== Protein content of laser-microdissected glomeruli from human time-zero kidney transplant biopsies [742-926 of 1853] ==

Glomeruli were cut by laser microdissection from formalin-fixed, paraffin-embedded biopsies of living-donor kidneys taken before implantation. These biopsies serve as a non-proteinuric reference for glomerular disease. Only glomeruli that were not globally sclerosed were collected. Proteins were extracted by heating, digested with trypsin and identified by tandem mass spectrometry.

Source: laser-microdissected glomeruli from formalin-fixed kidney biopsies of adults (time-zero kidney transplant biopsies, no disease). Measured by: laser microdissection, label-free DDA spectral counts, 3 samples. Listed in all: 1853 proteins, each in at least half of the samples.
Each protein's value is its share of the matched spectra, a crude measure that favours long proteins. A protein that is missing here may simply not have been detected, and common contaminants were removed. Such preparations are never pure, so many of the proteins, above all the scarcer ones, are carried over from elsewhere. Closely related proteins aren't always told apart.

rank,gene,protein_name,abundance (%),found_in,annotated_in
742,EVA1B,Protein eva-1 homolog B,0.029,3/3,membrane
743,AFDN,Afadin,0.029,3/3,cell junction and adherens junction
744,GPHN,Gephyrin,0.029,3/3,postsynaptic cell membrane and cell membrane
745,KBTBD11,Kelch repeat and BTB domain-containing protein 11,0.028,3/3,
746,ARHGDIB,Rho GDP-dissociation inhibitor 2,0.028,3/3,cytoplasm and cytosol
747,SERPINA3,Alpha-1-antichymotrypsin,0.028,3/3,secreted
748,GSTM3,Glutathione S-transferase Mu 3,0.028,3/3,cytoplasm
749,KRAS,GTPase KRas,0.028,3/3,cell membrane and endomembrane system
750,ATP5F1C,"ATP synthase F(1) complex subunit gamma, mitochondrial",0.028,3/3,mitochondrion
751,NRIP2,Nuclear receptor-interacting protein 2,0.028,3/3,nucleus
752,KNG1,Kininogen-1,0.028,3/3,secreted and extracellular space
753,TUBB6,Tubulin beta-6 chain,0.028,3/3,cytoplasm and cytoskeleton
754,RPL18,Large ribosomal subunit protein eL18,0.028,3/3,cytoplasm and cytosol
755,EIF4A2,Eukaryotic initiation factor 4A-II,0.028,3/3,
756,PSMA2,Proteasome subunit alpha type-2,0.028,3/3,cytoplasm and nucleus
757,APMAP,Adipocyte plasma membrane-associated protein,0.028,3/3,membrane
758,RPL13A,Large ribosomal subunit protein uL13,0.028,3/3,cytoplasm
759,SNX1,Sorting nexin-1,0.028,3/3,endosome membrane and Golgi
760,MAP6,Microtubule-associated protein 6,0.028,3/3,cytoplasm and cytoskeleton
761,ARCN1,Coatomer subunit delta,0.028,3/3,cytoplasm and Golgi
762,QARS1,Glutamine--tRNA ligase,0.028,3/3,cytoplasm and cytosol
763,SULT1A1,Sulfotransferase 1A1,0.028,3/3,cytoplasm
764,ITGB3,Integrin beta-3,0.028,3/3,cell membrane and cell projection
765,PCYOX1,Prenylcysteine oxidase 1,0.027,3/3,lysosome
766,COTL1,Coactosin-like protein,0.027,3/3,cytoplasm and cytoskeleton
767,C8A,Complement component C8 alpha chain,0.027,3/3,secreted and target cell membrane
768,PSMC2,26S proteasome regulatory subunit 7,0.027,3/3,cytoplasm
769,SBSPON,Somatomedin-B and thrombospondin type-1 domain-containing protein,0.027,3/3,secreted and extracellular space
770,NARS1,"Asparagine--tRNA ligase, cytoplasmic",0.027,3/3,cytoplasm
771,TBCB,Tubulin-folding cofactor B,0.027,3/3,cytoplasm and cytoskeleton
772,CTNNB1,Catenin beta-1,0.027,3/3,cytoplasm and nucleus
773,NDUFS1,"NADH-ubiquinone oxidoreductase 75 kDa subunit, mitochondrial",0.027,3/3,mitochondrion
774,AIFM1,"Apoptosis-inducing factor 1, mitochondrial",0.027,3/3,mitochondrion and cytoplasm
775,HLA-DRB1,"HLA class II histocompatibility antigen, DRB1 beta chain",0.027,3/3,cell membrane and endoplasmic reticulum
776,FARP1,"FERM, ARHGEF and pleckstrin domain-containing protein 1",0.027,3/3,cell membrane and synapse
777,RALA,Ras-related protein Ral-A,0.027,3/3,cell membrane and cleavage furrow
778,ENDOD1,Endonuclease domain-containing 1 protein,0.027,3/3,secreted
779,APRT,Adenine phosphoribosyltransferase,0.027,3/3,cytoplasm
780,RBM14,RNA-binding protein 14,0.027,3/3,nucleus and nucleolus
781,IGHG2,Immunoglobulin heavy constant gamma 2,0.027,3/3,secreted and cell membrane
782,DYNC1I2,Cytoplasmic dynein 1 intermediate chain 2,0.027,3/3,cytoplasm and cytoskeleton
783,EFEMP1,EGF-containing fibulin-like extracellular matrix protein 1,0.027,3/3,secreted and extracellular space
784,NAPRT,Nicotinate phosphoribosyltransferase,0.027,3/3,cytoplasm and cytosol
785,EIF3I,Eukaryotic translation initiation factor 3 subunit I,0.027,3/3,cytoplasm
786,GOT1,"Aspartate aminotransferase, cytoplasmic",0.026,3/3,cytoplasm
787,ETHE1,"Persulfide dioxygenase ETHE1, mitochondrial",0.026,3/3,cytoplasm and nucleus
788,F2,Prothrombin,0.026,3/3,secreted and extracellular space
789,VPS26A,Vacuolar protein sorting-associated protein 26A,0.026,3/3,cytoplasm and endosome membrane
790,GRN,Progranulin,0.026,3/3,secreted and lysosome
791,LUC7L2,Putative RNA-binding protein Luc7-like 2,0.026,3/3,nucleus and nucleoplasm
792,H2BC12L,Histone H2B type F-S,0.026,3/3,nucleus and chromosome
793,RPL26,Large ribosomal subunit protein uL24,0.026,3/3,cytoplasm
794,SNX2,Sorting nexin-2,0.026,3/3,early endosome membrane and cell projection
795,FABP4,"Fatty acid-binding protein, adipocyte",0.026,3/3,cytoplasm and nucleus
796,TRA2B,Transformer-2 protein homolog beta,0.026,3/3,nucleus
797,LAMP1,Lysosome-associated membrane glycoprotein 1,0.026,3/3,lysosome and endosome membrane
798,DYNLL1,"Dynein light chain 1, cytoplasmic",0.026,3/3,cytoplasm and cytoskeleton
799,RPS26,Small ribosomal subunit protein eS26,0.026,3/3,cytoplasm and cytosol
800,MOGS,Mannosyl-oligosaccharide glucosidase,0.026,3/3,endoplasmic reticulum
801,PSMB1,Proteasome subunit beta type-1,0.026,3/3,cytoplasm and nucleus
802,ALYREF,THO complex subunit 4,0.026,3/3,nucleus and cytoplasm
803,SNRNP70,U1 small nuclear ribonucleoprotein 70 kDa,0.026,3/3,nucleus and nucleoplasm
804,UQCRFS1,"Cytochrome b-c1 complex subunit Rieske, mitochondrial",0.026,3/3,mitochondrion
805,ITIH2,Inter-alpha-trypsin inhibitor heavy chain H2,0.026,3/3,secreted
806,S100A11,Protein S100-A11,0.026,3/3,cytoplasm and nucleus
807,NIT2,Omega-amidase NIT2,0.026,3/3,cytoplasm
808,CYB5A,Cytochrome b5,0.026,3/3,endoplasmic reticulum and microsome membrane
809,APOH,Beta-2-glycoprotein 1,0.026,3/3,secreted
810,ETFA,"Electron transfer flavoprotein subunit alpha, mitochondrial",0.026,3/3,mitochondrion
811,DLAT,"Dihydrolipoyllysine-residue acetyltransferase component of pyruvate dehydrogenase complex, mitochondrial",0.026,3/3,mitochondrion
812,RARS1,"Arginine--tRNA ligase, cytoplasmic",0.026,3/3,cytoplasm and cytosol
813,PLCD1,"1-phosphatidylinositol 4,5-bisphosphate phosphodiesterase delta-1",0.026,3/3,
814,ACAA2,"3-ketoacyl-CoA thiolase, mitochondrial",0.026,3/3,mitochondrion
815,GSTT1,Glutathione S-transferase theta-1,0.026,3/3,cytoplasm
816,PPA1,Inorganic pyrophosphatase,0.026,3/3,cytoplasm
817,ETFB,Electron transfer flavoprotein subunit beta,0.026,3/3,mitochondrion
818,INHBE,Inhibin beta E chain,0.026,3/3,secreted
819,SRSF7,Serine/arginine-rich splicing factor 7,0.026,3/3,nucleus and cytoplasm
820,ANG,Angiogenin,0.026,3/3,secreted and nucleus
821,PLA2R1,Secretory phospholipase A2 receptor,0.026,3/3,cell membrane and secreted
822,S100A10,Protein S100-A10,0.025,3/3,
823,PPP1R12C,Protein phosphatase 1 regulatory subunit 12C,0.025,3/3,cytoplasm and cytoskeleton
824,LMNB1,Lamin-B1,0.025,3/3,nucleus
825,GIMAP1,GTPase IMAP family member 1,0.025,3/3,endoplasmic reticulum and Golgi
826,CTSG,Cathepsin G,0.025,3/3,cell membrane and cytoplasmic granule
827,BST1,ADP-ribosyl cyclase/cyclic ADP-ribose hydrolase 2,0.025,3/3,cell membrane
828,TWF1,Twinfilin-1,0.025,3/3,cytoplasm and cytoskeleton
829,CAMK2D,Calcium/calmodulin-dependent protein kinase type II subunit delta,0.025,3/3,cell membrane and sarcolemma
830,AK2,"Adenylate kinase 2, mitochondrial",0.025,3/3,mitochondrion
831,MT-CO2,Cytochrome c oxidase subunit 2,0.025,3/3,mitochondrion
832,GIMAP4,GTPase IMAP family member 4,0.025,3/3,cytoplasm and cytosol
833,VAMP2,Vesicle-associated membrane protein 2,0.025,3/3,cytoplasmic vesicle and secretory vesicle
834,TOLLIP,Toll-interacting protein,0.025,3/3,cytoplasm and endosome
835,VPS4B,Vacuolar protein sorting-associated protein 4B,0.025,3/3,late endosome membrane
836,UBA2,SUMO-activating enzyme subunit 2,0.025,3/3,cytoplasm and nucleus
837,SNTA1,Alpha-1-syntrophin,0.025,3/3,cell membrane and sarcolemma
838,CFL2,Cofilin-2,0.025,3/3,nucleus and cytoplasm
839,RPL18A,Large ribosomal subunit protein eL20,0.025,3/3,cytoplasm
840,IGSF8,Immunoglobulin superfamily member 8,0.025,3/3,cell membrane
841,CDC42BPB,Serine/threonine-protein kinase MRCK beta,0.025,3/3,cytoplasm and cell membrane
842,YAP1,Transcriptional coactivator YAP1,0.025,3/3,cytoplasm and nucleus
843,BLVRA,Biliverdin reductase A,0.025,2/3,cytoplasm and cytosol
844,QPRT,Nicotinate-nucleotide pyrophosphorylase [carboxylating],0.025,3/3,
845,IARS1,"Isoleucine--tRNA ligase, cytoplasmic",0.025,3/3,cytoplasm and cytosol
846,ATP5PB,"ATP synthase peripheral stalk subunit b, mitochondrial",0.024,3/3,mitochondrion
847,PSMD11,26S proteasome non-ATPase regulatory subunit 11,0.024,3/3,nucleus and cytoplasm
848,ACTR1A,Alpha-centractin,0.024,3/3,cytoplasm and cytoskeleton
849,DNM1L,Dynamin-1-like protein,0.024,3/3,cytoplasm and cytosol
850,CS,"Citrate synthase, mitochondrial",0.024,3/3,mitochondrion
851,CRKL,Crk-like protein,0.024,3/3,
852,AP3B1,AP-3 complex subunit beta-1,0.024,3/3,cytoplasmic vesicle and clathrin-coated vesicle membrane
853,PTGR1,Prostaglandin reductase 1,0.024,3/3,cytoplasm
854,RASIP1,Ras-interacting protein 1,0.024,3/3,cytoplasm and perinuclear region
855,RO60,RNA-binding protein RO60,0.024,3/3,cytoplasm
856,CLIC2,Chloride intracellular channel protein 2,0.024,3/3,cytoplasm and membrane
857,CTSB,Cathepsin B,0.024,3/3,lysosome and melanosome
858,SNX5,Sorting nexin-5,0.024,3/3,endosome and early endosome
859,AKR7A2,Aflatoxin B1 aldehyde reductase member 2,0.024,3/3,mitochondrion and Golgi
860,DCXR,L-xylulose reductase,0.024,3/3,membrane
861,MIF,Macrophage migration inhibitory factor,0.024,3/3,secreted and cytoplasm
862,TPD52,Tumor protein D52,0.024,3/3,
863,RPS28,Small ribosomal subunit protein eS28,0.024,3/3,cytoplasm and cytosol
864,GNG12,Guanine nucleotide-binding protein G(I)/G(S)/G(O) subunit gamma-12,0.024,3/3,cell membrane
865,GNA11,Guanine nucleotide-binding protein subunit alpha-11,0.024,3/3,cell membrane and cytoplasm
866,EIF4A3,Eukaryotic initiation factor 4A-III,0.024,3/3,nucleus and cytoplasm
867,SAE1,SUMO-activating enzyme subunit 1,0.024,3/3,nucleus
868,EEF1B2,Elongation factor 1-beta,0.024,3/3,
869,PRKAR2B,cAMP-dependent protein kinase type II-beta regulatory subunit,0.024,3/3,cytoplasm and cell membrane
870,PLXNB2,Plexin-B2,0.024,3/3,cell membrane
871,EML4,Echinoderm microtubule-associated protein-like 4,0.024,3/3,cytoplasm and cytoskeleton
872,MAL2,Protein MAL2,0.024,3/3,cell membrane and apical cell membrane
873,RBBP4,Histone-binding protein RBBP4,0.024,3/3,nucleus and chromosome
874,ECHS1,"Enoyl-CoA hydratase, mitochondrial",0.023,3/3,mitochondrion
875,PDHA1,"Pyruvate dehydrogenase E1 component subunit alpha, somatic form, mitochondrial",0.023,3/3,mitochondrion
876,CCAR2,Cell cycle and apoptosis regulator protein 2,0.023,3/3,nucleus and cytoplasm
877,TOR1AIP1,Torsin-1A-interacting protein 1,0.023,3/3,nucleus
878,RPL23,Large ribosomal subunit protein uL14,0.023,3/3,cytoplasm
879,EPN1,Epsin-1,0.023,3/3,cytoplasm and cell membrane
880,FAH,Fumarylacetoacetase,0.023,3/3,
881,CIRBP,Cold-inducible RNA-binding protein,0.023,3/3,nucleus and nucleoplasm
882,GMFB,Glia maturation factor beta,0.023,3/3,
883,HNRNPUL1,Heterogeneous nuclear ribonucleoprotein U-like protein 1,0.023,3/3,nucleus
884,SF3B2,Splicing factor 3B subunit 2,0.023,2/3,nucleus
885,PCK2,"Phosphoenolpyruvate carboxykinase [GTP], mitochondrial",0.023,3/3,mitochondrion
886,HUWE1,E3 ubiquitin-protein ligase HUWE1,0.023,2/3,cytoplasm and nucleus
887,DDOST,Dolichyl-diphosphooligosaccharide--protein glycosyltransferase 48 kDa subunit,0.023,3/3,endoplasmic reticulum
888,ITIH1,Inter-alpha-trypsin inhibitor heavy chain H1,0.023,3/3,secreted
889,NDUFV1,"NADH dehydrogenase [ubiquinone] flavoprotein 1, mitochondrial",0.022,3/3,mitochondrion
890,APEH,Acylamino-acid-releasing enzyme,0.022,3/3,cytoplasm
891,B2M,Beta-2-microglobulin,0.022,3/3,secreted and cell surface
892,KHDRBS1,"KH domain-containing, RNA-binding, signal transduction-associated protein 1",0.022,3/3,nucleus and cytoplasm
893,ANP32A,Acidic leucine-rich nuclear phosphoprotein 32 family member A,0.022,3/3,nucleus and cytoplasm
894,PARP1,Poly [ADP-ribose] polymerase 1,0.022,3/3,chromosome and nucleus
895,ARRB1,Beta-arrestin-1,0.022,3/3,cytoplasm and nucleus
896,COX5B,"Cytochrome c oxidase subunit 5B, mitochondrial",0.022,3/3,mitochondrion
897,PSMB2,Proteasome subunit beta type-2,0.022,3/3,cytoplasm and nucleus
898,RNPEP,Aminopeptidase B,0.022,3/3,secreted
899,CD59,CD59 glycoprotein,0.022,3/3,cell membrane and secreted
900,PCBP2,Poly(rC)-binding protein 2,0.022,3/3,nucleus and cytoplasm
901,BANF1,Barrier-to-autointegration factor,0.022,3/3,nucleus and chromosome
902,DPP6,A-type potassium channel modulatory protein DPP6,0.022,3/3,cell membrane
903,RAB1B,Ras-related protein Rab-1B,0.022,3/3,cytoplasm and membrane
904,SNX6,Sorting nexin-6,0.022,3/3,early endosome and early endosome membrane
905,COX4I1,"Cytochrome c oxidase subunit 4 isoform 1, mitochondrial",0.022,3/3,mitochondrion
906,CPT1A,"Carnitine O-palmitoyltransferase 1, liver isoform",0.022,3/3,mitochondrion
907,DEFA3,Neutrophil defensin 3,0.022,3/3,secreted
908,FERMT3,Fermitin family homolog 3,0.022,3/3,cell projection and podosome
909,IARS2,"Isoleucine--tRNA ligase, mitochondrial",0.022,3/3,mitochondrion
910,PGM1,Phosphoglucomutase-1,0.022,3/3,cytoplasm
911,SF3B1,Splicing factor 3B subunit 1,0.022,3/3,nucleus
912,GSR,"Glutathione reductase, mitochondrial",0.022,3/3,mitochondrion and cytoplasm
913,NIBAN2,Protein Niban 2,0.022,3/3,cytoplasm and cytosol
914,SNX27,Sorting nexin-27,0.022,3/3,early endosome membrane and cytoplasm
915,AP2A2,AP-2 complex subunit alpha-2,0.022,3/3,cell membrane and membrane
916,SEPTIN8,Septin-8,0.022,3/3,cytoplasm and cytoskeleton
917,HNRNPA0,Heterogeneous nuclear ribonucleoprotein A0,0.022,3/3,nucleus
918,MAP1S,Microtubule-associated protein 1S,0.022,3/3,nucleus and cytoplasm
919,KLC1,Kinesin light chain 1,0.022,3/3,cell projection and growth cone
920,RPL27,Large ribosomal subunit protein eL27,0.022,3/3,cytoplasm and cytosol
921,BDH2,Dehydrogenase/reductase SDR family member 6,0.022,3/3,cytoplasm
922,SARNP,SAP domain-containing ribonucleoprotein,0.022,3/3,nucleus
923,RFTN1,Raftlin,0.022,3/3,cell membrane and cytoplasm
924,HEBP1,Heme-binding protein 1,0.022,3/3,cytoplasm
925,TYRO3,Tyrosine-protein kinase receptor TYRO3,0.022,3/3,cell membrane
926,PRX,Periaxin,0.022,3/3,cell membrane and nucleus